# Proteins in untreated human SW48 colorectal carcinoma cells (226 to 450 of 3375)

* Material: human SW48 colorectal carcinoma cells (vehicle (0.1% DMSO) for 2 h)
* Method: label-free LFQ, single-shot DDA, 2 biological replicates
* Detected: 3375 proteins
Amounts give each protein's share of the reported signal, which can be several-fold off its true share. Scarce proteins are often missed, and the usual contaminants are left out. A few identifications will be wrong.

| gene | protein name | amount (%) |
| --- | --- | --- |
| PHB1 | Prohibitin 1 | 0.083 |
| PTGES3 | Prostaglandin E synthase 3 | 0.083 |
| PSMA7 | Proteasome subunit alpha type-7 | 0.082 |
| EIF3B | Eukaryotic translation initiation factor 3 subunit B | 0.082 |
| EIF3A | Eukaryotic translation initiation factor 3 subunit A | 0.082 |
| TRAP1 | Heat shock protein 75 kDa, mitochondrial | 0.082 |
| SSB | Lupus La protein | 0.082 |
| TAGLN2 | Transgelin-2 | 0.081 |
| SYNCRIP | Heterogeneous nuclear ribonucleoprotein Q | 0.081 |
| ATP1A1 | Sodium/potassium-transporting ATPase subunit alpha-1 | 0.08 |
| MIF | Macrophage migration inhibitory factor | 0.08 |
| ANXA4 | Annexin A4 | 0.079 |
| ARF1/ARF3 | ADP-ribosylation factor 1 | 0.079 |
| RPL8 | Large ribosomal subunit protein uL2 | 0.079 |
| PSMA5 | Proteasome subunit alpha type-5 | 0.078 |
| RANBP1 | Ran-specific GTPase-activating protein | 0.078 |
| RPS16 | Small ribosomal subunit protein uS9 | 0.078 |
| SF3B1 | Splicing factor 3B subunit 1 | 0.077 |
| MYL12A/MYL12B | Myosin regulatory light chain 12A | 0.077 |
| PGD | 6-phosphogluconate dehydrogenase, decarboxylating | 0.077 |
| MCM4 | DNA replication licensing factor MCM4 | 0.077 |
| PSMA6 | Proteasome subunit alpha type-6 | 0.077 |
| MCM2 | DNA replication licensing factor MCM2 | 0.076 |
| SLC2A1 | Solute carrier family 2, facilitated glucose transporter member 1 | 0.076 |
| MSN | Moesin | 0.075 |
| MCM7 | DNA replication licensing factor MCM7 | 0.075 |
| DPYSL2 | Dihydropyrimidinase-related protein 2 | 0.075 |
| CTSB | Cathepsin B | 0.074 |
| RPL10 | Large ribosomal subunit protein uL16 | 0.074 |
| GNAT3 | Guanine nucleotide-binding protein G(t) subunit alpha-3 | 0.074 |
| PDIA6 | Protein disulfide-isomerase A6 | 0.074 |
| STMN1 | Stathmin | 0.074 |
| PDCD6IP | Programmed cell death 6-interacting protein | 0.074 |
| ERH | Enhancer of rudimentary homolog | 0.074 |
| TFRC | Transferrin receptor protein 1 | 0.073 |
| FUBP1 | Far upstream element-binding protein 1 | 0.073 |
| EIF4A3 | Eukaryotic initiation factor 4A-III | 0.073 |
| PPP2R1A | Serine/threonine-protein phosphatase 2A 65 kDa regulatory subunit A alpha isoform | 0.073 |
| AARS1 | Alanine--tRNA ligase, cytoplasmic | 0.073 |
| DDX3X | ATP-dependent RNA helicase DDX3X | 0.073 |
| RBMX | RNA-binding motif protein, X chromosome | 0.072 |
| RPL18A | Large ribosomal subunit protein eL20 | 0.072 |
| MCM3 | DNA replication licensing factor MCM3 | 0.072 |
| NASP | Nuclear autoantigenic sperm protein | 0.072 |
| RPS11 | Small ribosomal subunit protein uS17 | 0.072 |
| IARS1 | Isoleucine--tRNA ligase, cytoplasmic | 0.071 |
| SPTAN1 | Spectrin alpha chain, non-erythrocytic 1 | 0.071 |
| MCM6 | DNA replication licensing factor MCM6 | 0.071 |
| TUBB2A | Tubulin beta-2A chain | 0.071 |
| EIF2S3/EIF2S3B | Eukaryotic translation initiation factor 2 subunit 3 | 0.07 |
| ILF2 | Interleukin enhancer-binding factor 2 | 0.07 |
| ECHS1 | Enoyl-CoA hydratase, mitochondrial | 0.07 |
| HNRNPAB | Heterogeneous nuclear ribonucleoprotein A/B | 0.07 |
| CANX | Calnexin | 0.07 |
| SSRP1 | FACT complex subunit SSRP1 | 0.069 |
| IMMT | MICOS complex subunit MIC60 | 0.069 |
| GARS1 | Glycine--tRNA ligase | 0.069 |
| RPL13A | Large ribosomal subunit protein uL13 | 0.069 |
| PRKCSH | Glucosidase 2 subunit beta | 0.069 |
| SF3B3 | Splicing factor 3B subunit 3 | 0.069 |
| ALDH3A1 | Aldehyde dehydrogenase, dimeric NADP-preferring | 0.068 |
| NARS1 | Asparagine--tRNA ligase, cytoplasmic | 0.068 |
| RPL23A | Large ribosomal subunit protein uL23 | 0.068 |
| CAND1 | Cullin-associated NEDD8-dissociated protein 1 | 0.068 |
| PHGDH | D-3-phosphoglycerate dehydrogenase | 0.067 |
| IPO5 | Importin-5 | 0.067 |
| ALDH18A1 | Delta-1-pyrroline-5-carboxylate synthase | 0.067 |
| C1QBP | Complement component 1 Q subcomponent-binding protein, mitochondrial | 0.067 |
| VARS1 | Valine--tRNA ligase | 0.067 |
| RCC1 | Regulator of chromosome condensation | 0.066 |
| FKBP3 | Peptidyl-prolyl cis-trans isomerase FKBP3 | 0.066 |
| HNRNPUL2 | Heterogeneous nuclear ribonucleoprotein U-like protein 2 | 0.066 |
| JUP | Junction plakoglobin | 0.066 |
| GLUD1/GLUD2 | Glutamate dehydrogenase 1, mitochondrial | 0.065 |
| SF3B2 | Splicing factor 3B subunit 2 | 0.065 |
| EIF4H | Eukaryotic translation initiation factor 4H | 0.065 |
| S100A11 | Protein S100-A11 | 0.065 |
| SERBP1 | SERPINE1 mRNA-binding protein 1 | 0.065 |
| CAD | Multifunctional protein CAD | 0.065 |
| RPL11 | Large ribosomal subunit protein uL5 | 0.065 |
| PRPF8 | Pre-mRNA-processing-splicing factor 8 | 0.064 |
| RPL30 | Large ribosomal subunit protein eL30 | 0.064 |
| PSMD11 | 26S proteasome non-ATPase regulatory subunit 11 | 0.064 |
| FBL | rRNA 2'-O-methyltransferase fibrillarin | 0.064 |
| UQCRC1 | Cytochrome b-c1 complex subunit 1, mitochondrial | 0.064 |
| RPS14 | Small ribosomal subunit protein uS11 | 0.064 |
| STRAP | Serine-threonine kinase receptor-associated protein | 0.064 |
| PRPF19 | Pre-mRNA-processing factor 19 | 0.064 |
| VCL | Vinculin | 0.063 |
| TPR | Nucleoprotein TPR | 0.063 |
| EIF2S1 | Eukaryotic translation initiation factor 2 subunit 1 | 0.063 |
| DLD | Dihydrolipoyl dehydrogenase, mitochondrial | 0.062 |
| PYGB | Glycogen phosphorylase, brain form | 0.062 |
| RPS26/RPS26P11 | Small ribosomal subunit protein eS26 | 0.062 |
| EFTUD2 | 116 kDa U5 small nuclear ribonucleoprotein component | 0.062 |
| DARS1 | Aspartate--tRNA ligase, cytoplasmic | 0.062 |
| IDH2 | Isocitrate dehydrogenase [NADP], mitochondrial | 0.062 |
| WARS1 | Tryptophan--tRNA ligase, cytoplasmic | 0.062 |
| SNRPB/SNRPN | Small nuclear ribonucleoprotein-associated proteins B and B' | 0.061 |
| RBBP4 | Histone-binding protein RBBP4 | 0.061 |
| MYH14 | Myosin-14 | 0.061 |
| HYOU1 | Hypoxia up-regulated protein 1 | 0.061 |
| SPTBN1 | Spectrin beta chain, non-erythrocytic 1 | 0.06 |
| RNPEP | Aminopeptidase B | 0.06 |
| RPS15A | Small ribosomal subunit protein uS8 | 0.06 |
| RPL9 | Large ribosomal subunit protein uL6 | 0.06 |
| GLO1 | Lactoylglutathione lyase | 0.06 |
| MCM5 | DNA replication licensing factor MCM5 | 0.06 |
| ANP32B | Acidic leucine-rich nuclear phosphoprotein 32 family member B | 0.06 |
| RPL27A | Large ribosomal subunit protein uL15 | 0.059 |
| ANXA11 | Annexin A11 | 0.059 |
| LUC7L2 | Putative RNA-binding protein Luc7-like 2 | 0.059 |
| DDX6 | Probable ATP-dependent RNA helicase DDX6 | 0.059 |
| PPP1CA | Serine/threonine-protein phosphatase PP1-alpha catalytic subunit | 0.059 |
| XPO1 | Exportin-1 | 0.058 |
| HSD17B10 | 3-hydroxyacyl-CoA dehydrogenase type-2 | 0.058 |
| DDX1 | ATP-dependent RNA helicase DDX1 | 0.058 |
| SNRNP200 | U5 small nuclear ribonucleoprotein 200 kDa helicase | 0.058 |
| SRSF1 | Serine/arginine-rich splicing factor 1 | 0.058 |
| PSAP | Prosaposin | 0.057 |
| RPL21 | Large ribosomal subunit protein eL21 | 0.057 |
| PAICS | Bifunctional phosphoribosylaminoimidazole carboxylase/phosphoribosylaminoimidazole succinocarboxamide synthetase | 0.057 |
| NUMA1 | Nuclear mitotic apparatus protein 1 | 0.057 |
| QARS1 | Glutamine--tRNA ligase | 0.057 |
| ZYX | Zyxin | 0.057 |
| RNH1 | Ribonuclease inhibitor | 0.057 |
| ALDH7A1 | Alpha-aminoadipic semialdehyde dehydrogenase | 0.057 |
| RTCB | RNA-splicing ligase RtcB homolog | 0.056 |
| PCBP2 | Poly(rC)-binding protein 2 | 0.056 |
| RARS1 | Arginine--tRNA ligase, cytoplasmic | 0.056 |
| SNRPD2 | Small nuclear ribonucleoprotein Sm D2 | 0.056 |
| SRSF7 | Serine/arginine-rich splicing factor 7 | 0.056 |
| ELAVL1 | ELAV-like protein 1 | 0.056 |
| GTF2I | General transcription factor II-I | 0.056 |
| RPS6 | Small ribosomal subunit protein eS6 | 0.056 |
| G3BP1 | Ras GTPase-activating protein-binding protein 1 | 0.055 |
| CBX3 | Chromobox protein homolog 3 | 0.055 |
| EIF3C/EIF3CL | Eukaryotic translation initiation factor 3 subunit C | 0.055 |
| COPA | Coatomer subunit alpha | 0.055 |
| RPL36 | Large ribosomal subunit protein eL36 | 0.054 |
| GNB1 | Guanine nucleotide-binding protein G(I)/G(S)/G(T) subunit beta-1 | 0.054 |
| PRMT1 | Protein arginine N-methyltransferase 1 | 0.054 |
| SERPINB1 | Leukocyte elastase inhibitor | 0.054 |
| BSG | Basigin | 0.054 |
| EIF3I | Eukaryotic translation initiation factor 3 subunit I | 0.053 |
| GSR | Glutathione reductase, mitochondrial | 0.053 |
| RPL22L1 | Ribosomal protein eL22-like | 0.053 |
| PDLIM5 | PDZ and LIM domain protein 5 | 0.052 |
| CAPZA1 | F-actin-capping protein subunit alpha-1 | 0.052 |
| YARS1 | Tyrosine--tRNA ligase, cytoplasmic | 0.052 |
| PFKP | ATP-dependent 6-phosphofructokinase, platelet type | 0.052 |
| HSD17B4 | Peroxisomal multifunctional enzyme type 2 | 0.052 |
| TMPO | Lamina-associated polypeptide 2, isoform alpha | 0.052 |
| ST13/ST13P4/ST13P5 | Hsc70-interacting protein | 0.052 |
| FKBP4 | Peptidyl-prolyl cis-trans isomerase FKBP4 | 0.052 |
| RPL35 | Large ribosomal subunit protein uL29 | 0.052 |
| PSMC6 | 26S proteasome regulatory subunit 10B | 0.052 |
| CAPZB | F-actin-capping protein subunit beta | 0.051 |
| SF3A1 | Splicing factor 3A subunit 1 | 0.051 |
| TUBA1C | Tubulin alpha-1C chain | 0.051 |
| APEX1 | DNA repair nuclease/redox regulator APEX1 | 0.051 |
| H2AZ2/H2AZ1 | Histone H2A.V | 0.051 |
| SLC25A3 | Solute carrier family 25 member 3 | 0.05 |
| PSMD1 | 26S proteasome non-ATPase regulatory subunit 1 | 0.05 |
| PSMB1 | Proteasome subunit beta type-1 | 0.05 |
| PSMD6 | 26S proteasome non-ATPase regulatory subunit 6 | 0.05 |
| NQO1 | NAD(P)H dehydrogenase [quinone] 1 | 0.05 |
| FKBP1A | Peptidyl-prolyl cis-trans isomerase FKBP1A | 0.05 |
| SRSF6 | Serine/arginine-rich splicing factor 6 | 0.05 |
| COPB2 | Coatomer subunit beta' | 0.05 |
| DDX39B | Spliceosome RNA helicase DDX39B | 0.05 |
| ATPAF1 | ATP synthase mitochondrial F1 complex assembly factor 1 | 0.049 |
| RPN1 | Dolichyl-diphosphooligosaccharide--protein glycosyltransferase subunit 1 | 0.049 |
| PSMC4 | 26S proteasome regulatory subunit 6B | 0.049 |
| MACROH2A1 | Core histone macro-H2A.1 | 0.049 |
| SNRPD3 | Small nuclear ribonucleoprotein Sm D3 | 0.049 |
| TBCA | Tubulin-specific chaperone A | 0.049 |
| PSMC2 | 26S proteasome regulatory subunit 7 | 0.049 |
| RPL26 | Large ribosomal subunit protein uL24 | 0.048 |
| PSME1 | Proteasome activator complex subunit 1 | 0.048 |
| HSPB1 | Heat shock protein beta-1 | 0.048 |
| PPIF | Peptidyl-prolyl cis-trans isomerase F, mitochondrial | 0.048 |
| ACO2 | Aconitate hydratase, mitochondrial | 0.048 |
| RPL29 | Large ribosomal subunit protein eL29 | 0.048 |
| OLA1 | Obg-like ATPase 1 | 0.048 |
| RPS25 | Small ribosomal subunit protein eS25 | 0.047 |
| YWHAH | 14-3-3 protein eta | 0.047 |
| KARS1 | Lysine--tRNA ligase | 0.047 |
| KIF5B | Kinesin-1 heavy chain | 0.047 |
| ACTR3 | Actin-related protein 3 | 0.047 |
| PPP2CA | Serine/threonine-protein phosphatase 2A catalytic subunit alpha isoform | 0.047 |
| LIMA1 | LIM domain and actin-binding protein 1 | 0.047 |
| COPB1 | Coatomer subunit beta | 0.047 |
| FEN1 | Flap endonuclease 1 | 0.047 |
| NAP1L1 | Nucleosome assembly protein 1-like 1 | 0.046 |
| LMO7 | LIM domain only protein 7 | 0.046 |
| NACA | Nascent polypeptide-associated complex subunit alpha | 0.046 |
| SRRM2 | Serine/arginine repetitive matrix protein 2 | 0.046 |
| USP14 | Ubiquitin carboxyl-terminal hydrolase 14 | 0.046 |
| SORD | Sorbitol dehydrogenase | 0.046 |
| CTSD | Cathepsin D | 0.046 |
| KHDRBS1 | KH domain-containing, RNA-binding, signal transduction-associated protein 1 | 0.045 |
| GANAB | Neutral alpha-glucosidase AB | 0.045 |
| LAP3 | Cytosol aminopeptidase | 0.045 |
| YWHAG | 14-3-3 protein gamma | 0.045 |
| NUDC | Nuclear migration protein nudC | 0.045 |
| DHX15 | ATP-dependent RNA helicase DHX15 | 0.045 |
| TXNL1 | Thioredoxin-like protein 1 | 0.045 |
| RPL23 | Large ribosomal subunit protein uL14 | 0.045 |
| HADHA | Trifunctional enzyme subunit alpha, mitochondrial | 0.045 |
| CAP1 | Adenylyl cyclase-associated protein 1 | 0.045 |
| CALU | Calumenin | 0.044 |
| RUVBL1 | RuvB-like 1 | 0.044 |
| ACTR2 | Actin-related protein 2 | 0.044 |
| EGFR | Epidermal growth factor receptor | 0.044 |
| ATP5PO | ATP synthase peripheral stalk subunit OSCP, mitochondrial | 0.044 |
| FH | Fumarate hydratase, mitochondrial | 0.044 |
| SLC12A2 | Solute carrier family 12 member 2 | 0.044 |
| GART | Trifunctional purine biosynthetic protein adenosine-3 | 0.043 |
| G6PD | Glucose-6-phosphate 1-dehydrogenase | 0.043 |
| RPA1 | Replication protein A 70 kDa DNA-binding subunit | 0.043 |
| RPS28 | Small ribosomal subunit protein eS28 | 0.043 |
| PSMD13 | 26S proteasome non-ATPase regulatory subunit 13 | 0.043 |
| HNRNPUL1 | Heterogeneous nuclear ribonucleoprotein U-like protein 1 | 0.043 |
| CTTN | Src substrate cortactin | 0.042 |